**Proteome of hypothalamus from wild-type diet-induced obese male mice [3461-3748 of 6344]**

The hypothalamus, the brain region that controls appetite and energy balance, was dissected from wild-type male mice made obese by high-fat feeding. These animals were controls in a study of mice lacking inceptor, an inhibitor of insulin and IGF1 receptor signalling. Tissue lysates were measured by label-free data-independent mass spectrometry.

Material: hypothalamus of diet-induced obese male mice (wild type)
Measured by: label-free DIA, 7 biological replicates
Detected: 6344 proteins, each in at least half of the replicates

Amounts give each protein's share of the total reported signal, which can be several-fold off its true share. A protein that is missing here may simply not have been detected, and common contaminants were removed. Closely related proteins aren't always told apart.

symbol	protein_id	protein_name	share (ppm)
Stx18	Q8VDS8	Syntaxin-18	25
Arih1	Q9Z1K5	E3 ubiquitin-protein ligase ARIH1	25
Tmem132e	Q6IEE6	Transmembrane protein 132E	25
Mrpl1	Q99N96	Large ribosomal subunit protein uL1m	25
Commd10	Q8JZY2	COMM domain-containing protein 10	25
Pkp2	Q9CQ73	Plakophilin-2	25
Sntb2	Q61235	Beta-2-syntrophin	25
Srsf6	Q3TWW8	Serine/arginine-rich splicing factor 6	25
Hmbs	P22907	Porphobilinogen deaminase	25
Rnf40	A0A0U1RPJ4	Isoform of Q3U319, E3 ubiquitin protein ligase	25
Rgs7bp	Q8BQP9	Regulator of G-protein signaling 7-binding protein	25
Ppm1l	Q8BHN0	Protein phosphatase 1L	25
Tomm5	B1AXP6	Mitochondrial import receptor subunit TOM5 homolog	25
Gale	Q8R059	UDP-glucose 4-epimerase	25
Terf2	O35144	Telomeric repeat-binding factor 2	25
Alg10b	Q3UGP8	Dol-P-Glc:Glc(2)Man(9)GlcNAc(2)-PP-Dol alpha-1,2-glucosyltransferase	25
Galk2	Q68FH4	N-acetylgalactosamine kinase	25
Ica1	P97411	Islet cell autoantigen 1	25
Mrpl24	Q9CQ06	Large ribosomal subunit protein uL24m	25
Clybl	Q8R4N0	Citramalyl-CoA lyase, mitochondrial	25
Atp9a	O70228	Probable phospholipid-transporting ATPase IIA	25
Itpka	Q8R071	Inositol-trisphosphate 3-kinase A	25
Wdr44	Q6NVE8	WD repeat-containing protein 44	25
Tmem245	B1AZA5	Transmembrane protein 245	25
Spg21	Q9CQC8	Maspardin	25
Stag2	O35638	Cohesin subunit SA-2	25
Usp47	Q8BY87	Ubiquitin carboxyl-terminal hydrolase 47	25
Stat3	P42227	Signal transducer and activator of transcription 3	25
Sf1	Q64213	Splicing factor 1	25
Nqo2	Q9JI75	Ribosyldihydronicotinamide dehydrogenase [quinone]	25
Msh6	P54276	DNA mismatch repair protein Msh6	25
Cacng4	Q9JJV4	Voltage-dependent calcium channel gamma-4 subunit	25
Sec13	Q9D1M0	Protein SEC13 homolog	25
Clec2l	P0C7M9	C-type lectin domain family 2 member L	25
Gpaa1	Q9WTK3	GPI-anchor transamidase component GPAA1	25
Tbce	Q8CIV8	Tubulin-specific chaperone E	25
Tmem143	Q8VD26	Transmembrane protein 143	25
Dchs1	E9PVD3	Protocadherin-16	25
Rps6kc1	Q8BLK9	Ribosomal protein S6 kinase delta-1	25
Ddx42	Q810A7	ATP-dependent RNA helicase DDX42	24
Chid1	Q922Q9	Chitinase domain-containing protein 1	24
Ecsit	A0A0R4J174	Isoform of Q9QZH6, Evolutionarily conserved signaling intermediate in Toll pathway, mitochondrial	24
Rpe	Q8VEE0	Ribulose-phosphate 3-epimerase	24
Cdk17	Q8K0D0	Cyclin-dependent kinase 17	24
Cox6a2	P43023	Cytochrome c oxidase subunit 6A2, mitochondrial	24
Sec14l3	Q5SQ27	SEC14-like 3 (S. cerevisiae)	24
Dhrs7	Q9CXR1	Dehydrogenase/reductase SDR family member 7	24
Anapc4	Q91W96	Anaphase-promoting complex subunit 4	24
Azi2	Q9QYP6	5-azacytidine-induced protein 2	24
Maea	Q4VC33	E3 ubiquitin-protein transferase MAEA	24
Sarm1	Q6PDS3	NAD(+) hydrolase SARM1	24
Plscr1	Q9JJ00	Phospholipid scramblase 1	24
Mdp1	Q9D967	Magnesium-dependent phosphatase 1	24
MGI:2138299	Q922M7	Ashwin	24
Armcx3	Q8BHS6	Armadillo repeat-containing X-linked protein 3	24
Trappc8	A0A286YCX6	Trafficking protein particle complex 8	24
Akt1s1	Q9D1F4	Proline-rich AKT1 substrate 1	24
Zw10	O54692	Centromere/kinetochore protein zw10 homolog	24
Prickle2	Q80Y24	Prickle-like protein 2	24
Trio	Q0KL02	Triple functional domain protein	24
Lars2	Q8VDC0	Probable leucine--tRNA ligase, mitochondrial	24
Elovl5	Q8BHI7	Very long chain fatty acid elongase 5	24
Cacna1c	A0A087WPP1	Isoform of Q01815, Voltage-dependent L-type calcium channel subunit alpha	24
Kif1a	P33173	Kinesin-like protein KIF1A	24
Naa38	Q9D2U5	N-alpha-acetyltransferase 38, NatC auxiliary subunit	24
Enpep	P16406	Glutamyl aminopeptidase	24
Rnf31	Q924T7	E3 ubiquitin-protein ligase RNF31	24
Txndc15	Q6P6J9	Thioredoxin domain-containing protein 15	24
Ip6k1	Q6PD10	Inositol hexakisphosphate kinase 1	24
R3hdm1	E9Q9Q2	R3H domain-containing 1	24
Frmd4a	Q8BIE6	FERM domain-containing protein 4A	24
Grb10	Q60760	Growth factor receptor-bound protein 10	24
Rgs3	Q9DC04	Regulator of G-protein signaling 3	24
Dst	S4R1P5	Isoform of Q91ZU6, Dystonin	24
Acbd5	A0A2I3BQ50	Isoform of Q5XG73, Acyl-CoA-binding domain-containing protein 5	24
Taok2	Q6ZQ29	Serine/threonine-protein kinase TAO2	24
Sncg	Q9Z0F7	Gamma-synuclein	24
Atg16l1	Q8C0J2	Autophagy-related protein 16-1	24
Trappc12	Q8K2L8	Trafficking protein particle complex subunit 12	24
Slc27a5	Q4LDG0	Long-chain fatty acid transport protein 5	24
Hcrt	O55241	Hypocretin neuropeptide precursor	24
Pym1	Q8CHP5	Partner of Y14 and mago	24
Sdk2	Q6V4S5	Protein sidekick-2	24
Rap1b	Q99JI6	Ras-related protein Rap-1b	24
Rab12	P35283	Ras-related protein Rab-12	24
Mrps25	Q9D125	Small ribosomal subunit protein mS25	24
Mrps5	Q99N87	Small ribosomal subunit protein uS5m	24
Eif1ax	Q8BMJ3	Eukaryotic translation initiation factor 1A, X-chromosomal	24
Fau	P62862	Ubiquitin-like FUBI-ribosomal protein eS30 fusion protein	24
Gstm4	Q8R5I6	Glutathione S-transferase Mu 4	24
Rasal2	D3YUS5	Isoform of E9PW37, RAS protein activator-like 2	24
Irf3	P70671	Interferon regulatory factor 3	24
Gne	Q91WG8	Bifunctional UDP-N-acetylglucosamine 2-epimerase/N-acetylmannosamine kinase	24
Pi4k2a	Q2TBE6	Phosphatidylinositol 4-kinase type 2-alpha	24
Igsf9b	E9PZ19	Protein turtle homolog B	24
Tpp1	O89023	Tripeptidyl-peptidase 1	24
Plch2	A2AP18	1-phosphatidylinositol 4,5-bisphosphate phosphodiesterase eta-2	24
Hecw2	Q6I6G8	E3 ubiquitin-protein ligase HECW2	24
Nck1	Q8BH99	Isoform of Q99M51, Cytoplasmic protein NCK1	24
Cul9	Q80TT8	Cullin-9	24
Aktip	Q64362	AKT-interacting protein	24
Tmem132a	Q922P8	Transmembrane protein 132A	24
Tmub1	Q9JMG3	Transmembrane and ubiquitin-like domain-containing protein 1	24
Ppig	A2AR02	Peptidyl-prolyl cis-trans isomerase G	24
Adck1	Q9D0L4	AarF domain-containing protein kinase 1	24
Msto1	Q2YDW2	Protein misato homolog 1	23
Myh4	Q5SX39	Myosin-4	23
Erbin	Q80TH2	Erbin	23
Tk2	Q9R088	Thymidine kinase 2, mitochondrial	23
Lamp2	P17047	Lysosome-associated membrane glycoprotein 2	23
Septin10	Q8C650	Septin-10	23
Celf1	P28659	CUGBP Elav-like family member 1	23
Mrpl44	Q9CY73	Large ribosomal subunit protein mL44	23
Supv3l1	Q80YD1	ATP-dependent RNA helicase SUPV3L1, mitochondrial	23
Eif4g3	Q80XI3	Eukaryotic translation initiation factor 4 gamma 3	23
Pex5	O09012	Peroxisomal targeting signal 1 receptor	23
Gas7	B1ATI9	Isoform of Q60780, Growth arrest-specific protein 7	23
Klhl41	A2AUC9	Kelch-like protein 41	23
Plxna3	P70208	Plexin-A3	23
Prkcd	P28867	Protein kinase C delta type	23
Zfand1	Q8BFR6	AN1-type zinc finger protein 1	23
Syt3	O35681	Synaptotagmin-3	23
Nelfa	Q8BG30	Negative elongation factor A	23
Camsap1	A2AHC3	Calmodulin-regulated spectrin-associated protein 1	23
Snrpc	Q62241	U1 small nuclear ribonucleoprotein C	23
Mios	Q8VE19	GATOR2 complex protein MIOS	23
Dtd2	Q8BHA3	D-aminoacyl-tRNA deacylase 2	23
Smcr8	Q3UMB5	Guanine nucleotide exchange protein SMCR8	23
Dennd5b	A2RSQ0	DENN domain-containing protein 5B	23
Arpc1b	Q9WV32	Actin-related protein 2/3 complex subunit 1B	23
Oxsr1	Q6P9R2	Serine/threonine-protein kinase OSR1	23
Snap23	O09044	Synaptosomal-associated protein 23	23
Bcat2	O35855	Branched-chain-amino-acid aminotransferase, mitochondrial	23
Fsd1l	Q8BYN5	FSD1-like protein	23
Bscl2	Q9Z2E9	Seipin	23
Nubp2	Q9R061	Cytosolic Fe-S cluster assembly factor NUBP2	23
Tnfaip8	Q921Z5	Tumor necrosis factor alpha-induced protein 8	23
Smarcd3	Q6P9Z1	SWI/SNF-related matrix-associated actin-dependent regulator of chromatin subfamily D member 3	23
Tinagl1	Q99JR5	Tubulointerstitial nephritis antigen-like	23
Nanp	Q9CPT3	N-acylneuraminate-9-phosphatase	23
Pck1	Q9Z2V4	Phosphoenolpyruvate carboxykinase, cytosolic [GTP]	23
Trim46	Q7TNM2	Tripartite motif-containing protein 46	23
Pum2	Q80U58	Pumilio homolog 2	23
Apoc3	A0A0R4J1N3	Isoform of P33622, Apolipoprotein C-III	23
Gpc4	P51655	Glypican-4	23
Cmip	Q9D486	C-Maf-inducing protein	23
Pmvk	Q9D1G2	Phosphomevalonate kinase	23
Tspyl4	Q8VD63	Testis-specific Y-encoded-like protein 4	23
Sorcs2	Q9EPR5	VPS10 domain-containing receptor SorCS2	23
Bag2	Q91YN9	BAG family molecular chaperone regulator 2	23
Dglucy	Q8BH86	D-glutamate cyclase, mitochondrial	23
Osbpl9	A2A8Z1	Oxysterol-binding protein-related protein 9	23
Dmxl1	Q6PNC0	DmX-like protein 1	23
Atp13a1	Q9EPE9	Endoplasmic reticulum transmembrane helix translocase	23
Myl1	P05977	Myosin light chain 1/3, skeletal muscle isoform	23
Sorbs3	Q9R1Z8	Vinexin	23
Fam98c	E9PYD1	Family with sequence similarity 98, member C	23
Ppp1r12c	Q3UMT1	Protein phosphatase 1 regulatory subunit 12C	23
Prpf40a	Q9R1C7	Pre-mRNA-processing factor 40 homolog A	23
Fuom	Q8R2K1	Fucose mutarotase	23
Raver1	Q9CW46	Ribonucleoprotein PTB-binding 1	23
Atg12	Q9CQY1	Ubiquitin-like protein ATG12	23
Wfs1	P56695	Wolframin	23
Pik3r1	P26450	Phosphatidylinositol 3-kinase regulatory subunit alpha	23
Habp4	Q9JKS5	Intracellular hyaluronan-binding protein 4	23
Trip12	G5E870	E3 ubiquitin-protein ligase TRIP12	23
U2surp	Q6NV83	U2 snRNP-associated SURP motif-containing protein	23
Ehbp1	Q69ZW3	EH domain-binding protein 1	23
Me1	P06801	NADP-dependent malic enzyme	23
Tgfbrap1	Q3UR70	Transforming growth factor-beta receptor-associated protein 1	23
Scfd2	Q8BTY8	Sec1 family domain-containing protein 2	23
Wrnip1	Q91XU0	ATPase WRNIP1	23
Mrps12	O35680	Small ribosomal subunit protein uS12m	23
Col6a5	A6H584	Collagen alpha-5(VI) chain	23
Cyld	Q80TQ2	Ubiquitin carboxyl-terminal hydrolase CYLD	23
Asphd2	Q80VP9	Aspartate beta-hydroxylase domain-containing protein 2	23
Diras1	Q91Z61	GTP-binding protein Di-Ras1	23
Jagn1	Q5XKN4	Protein jagunal homolog 1	23
Ralgapa1	A0A2I3BRX9	Isoform of Q6GYP7, Rap-GAP domain-containing protein	23
Nudt19	P11930	Acyl-coenzyme A diphosphatase NUDT19	23
Podxl2	Q8CAE9	Podocalyxin-like protein 2	23
Bltp2	Q5SYL3	Bridge-like lipid transfer protein family member 2	23
Gmfb	Q9CQI3	Glia maturation factor beta	23
Ptbp1	P17225	Polypyrimidine tract-binding protein 1	23
Tesc	Q9JKL5	Calcineurin B homologous protein 3	23
Mrtfb	P59759	Myocardin-related transcription factor B	23
Dock9	Q8BIK4	Dedicator of cytokinesis protein 9	23
Fmnl2	A2APV2	Formin-like protein 2	23
Mest	Q07646	Mesoderm-specific transcript protein	23
Atp8a2	P98200	Phospholipid-transporting ATPase IB	23
Ghrh	P16043	Somatoliberin	23
Smad1	P70340	Mothers against decapentaplegic homolog 1	23
Sec63	Q8VHE0	Translocation protein SEC63 homolog	22
Serpinb6	Q60854	Serpin B6	22
Ppp2r1b	Q7TNP2	Serine/threonine-protein phosphatase 2A 65 kDa regulatory subunit A beta isoform	22
Ei24	Q61070	Etoposide-induced protein 2.4	22
Zfr	O88532	Zinc finger RNA-binding protein	22
Eif3d	O70194	Eukaryotic translation initiation factor 3 subunit D	22
Snx19	Q6P4T1	Sorting nexin-19	22
Anapc1	P53995	Anaphase-promoting complex subunit 1	22
Rpl30	P62889	Large ribosomal subunit protein eL30	22
Fchsd2	Q3USJ8	F-BAR and double SH3 domains protein 2	22
Rexo2	Q9D8S4	Oligoribonuclease, mitochondrial	22
Washc3	Q9CR27	WASH complex subunit 3	22
Ddi2	A2ADY9	Protein DDI1 homolog 2	22
Leo1	Q5XJE5	RNA polymerase-associated protein LEO1	22
Sntb1	Q99L88	Beta-1-syntrophin	22
Unc13a	Q4KUS2	Protein unc-13 homolog A	22
Fads1	Q920L1	Acyl-CoA (8-3)-desaturase	22
Bccip	Q9CWI3	BRCA2 and CDKN1A-interacting protein	22
Map9	Q3TRR0	Microtubule-associated protein 9	22
Cacna1a	P97445	Voltage-dependent P/Q-type calcium channel subunit alpha-1A	22
Oxt	P35454	Oxytocin-neurophysin 1	22
Lmbrd2	Q8C561	G-protein coupled receptor-associated protein LMBRD2	22
Gjb1	P28230	Gap junction beta-1 protein	22
Isoc2a	P85094	Isochorismatase domain-containing protein 2A	22
Faim	Q9WUD8	Fas apoptotic inhibitory molecule 1	22
Rasgrp1	Q9Z1S3	RAS guanyl-releasing protein 1	22
Pex7	P97865	Peroxisomal targeting signal 2 receptor	22
Cbl	P22682	E3 ubiquitin-protein ligase CBL	22
Fdxr	Q61578	NADPH:adrenodoxin oxidoreductase, mitochondrial	22
Ripor1	Q68FE6	Rho family-interacting cell polarization regulator 1	22
Nup50	Q9JIH2	Nuclear pore complex protein Nup50	22
Dyrk1a	Q61214	Dual specificity tyrosine-phosphorylation-regulated kinase 1A	22
Nek7	Q9ES74	Serine/threonine-protein kinase Nek7	22
Fcsk	Q7TMC8	L-fucose kinase	22
Comt	O88587	Catechol O-methyltransferase	22
Bid	P70444	BH3-interacting domain death agonist	22
Pcyt1a	P49586	Choline-phosphate cytidylyltransferase A	22
Lamb1	P02469	Laminin subunit beta-1	22
Fxyd7	P59648	FXYD domain-containing ion transport regulator 7	22
Dhps	Q3TXU5	Deoxyhypusine synthase	22
Tmx1	Q8VBT0	Thioredoxin-related transmembrane protein 1	22
Sf3b5	Q923D4	Splicing factor 3B subunit 5	22
Hectd3	Q3U487	E3 ubiquitin-protein ligase HECTD3	22
Pisd	Q8BSF4	Phosphatidylserine decarboxylase proenzyme, mitochondrial	22
Adar	Q99MU3	Double-stranded RNA-specific adenosine deaminase	22
Taf6l	Q8R2K4	TAF6-like RNA polymerase II p300/CBP-associated factor-associated factor 65 kDa subunit 6L	22
Vps11	Q91W86	Vacuolar protein sorting-associated protein 11 homolog	22
Pld1	Q6NVF2	Isoform of Q9Z280, Phospholipase	22
Inpp5j	P59644	Phosphatidylinositol 4,5-bisphosphate 5-phosphatase A	22
Arfgap2	Q99K28	ADP-ribosylation factor GTPase-activating protein 2	22
Ccdc9	Q8VC31	Coiled-coil domain-containing protein 9	22
Gss	P51855	Glutathione synthetase	22
Fcgrt	Q61559	IgG receptor FcRn large subunit p51	22
Pccb	Q99MN9	Propionyl-CoA carboxylase beta chain, mitochondrial	22
Zc3h15	Q3TIV5	Zinc finger CCCH domain-containing protein 15	22
Fbll1	Q80WS3	RNA 2'-O-methyltransferase FBLL1	22
Capn1	O35350	Calpain-1 catalytic subunit	22
Ghitm	Q91VC9	Growth hormone-inducible transmembrane protein	22
Emc3	Q99KI3	ER membrane protein complex subunit 3	22
Tbc1d9b	Q5SVR0	TBC1 domain family member 9B	22
Golt1b	Q9CR60	Vesicle transport protein GOT1B	22
Ciao3	Q7TMW6	Cytosolic iron-sulfur assembly component 3	22
Cdv3	Q4VAA2	Protein CDV3	22
Grm7	Q68ED2	Metabotropic glutamate receptor 7	22
Itch	Q8C863	E3 ubiquitin-protein ligase Itchy	22
Cep97	Q9CZ62	Centrosomal protein of 97 kDa	22
Sardh	Q99LB7	Sarcosine dehydrogenase, mitochondrial	22
Cstf1	Q99LC2	Cleavage stimulation factor subunit 1	22
Trmu	Q9DAT5	Mitochondrial tRNA-specific 2-thiouridylase 1	22
Gstm6	O35660	Glutathione S-transferase Mu 6	22
Vps33b	P59016	Vacuolar protein sorting-associated protein 33B	22
Tubgcp2	Q921G8	Gamma-tubulin complex component 2	22
Arhgap39	P59281	Rho GTPase-activating protein 39	22
Dnaja3	Q99M87	DnaJ homolog subfamily A member 3, mitochondrial	22
Ltn1	Q6A009	E3 ubiquitin-protein ligase listerin	22
Snf8	Q9CZ28	Vacuolar-sorting protein SNF8	22
Mrpl48	A0A140LHT6	Isoform of Q8JZS9, Ribosomal_S10 domain-containing protein	22
Usp19	Q3UJD6	Ubiquitin carboxyl-terminal hydrolase 19	22
Sipa1l1	Q8C0T5	Signal-induced proliferation-associated 1-like protein 1	22
Cmtr1	Q9DBC3	Cap-specific mRNA (nucleoside-2'-O-)-methyltransferase 1	22
Cpsf7	Q8BTV2	Cleavage and polyadenylation specificity factor subunit 7	22
Smim11	Q99J19	Small integral membrane protein 11	22
Rilpl1	Q9JJC6	RILP-like protein 1	22
Stau1	Q9Z108	Double-stranded RNA-binding protein Staufen homolog 1	22
Ssrp1	Q08943	FACT complex subunit SSRP1	22
Actn3	O88990	Alpha-actinin-3	21
Brinp2	Q6DFY8	BMP/retinoic acid-inducible neural-specific protein 2	21
Capg	Q99LB4	Isoform of P24452, Capping protein (Actin filament), gelsolin-like	21
Fam120b	Q6RI63	Constitutive coactivator of peroxisome proliferator-activated receptor gamma	21
Ccdc141	E9Q8Q6	Coiled-coil domain-containing protein 141	21
Smarcd1	Q61466	SWI/SNF-related matrix-associated actin-dependent regulator of chromatin subfamily D member 1	21
Ttc9	Q3V038	Tetratricopeptide repeat protein 9A	21
Exosc10	P56960	Exosome complex component 10	21
Srpk1	O70551	SRSF protein kinase 1	21
Ubtf	P25976	Nucleolar transcription factor 1	21
Adi1	Q99JT9	Acireductone dioxygenase	21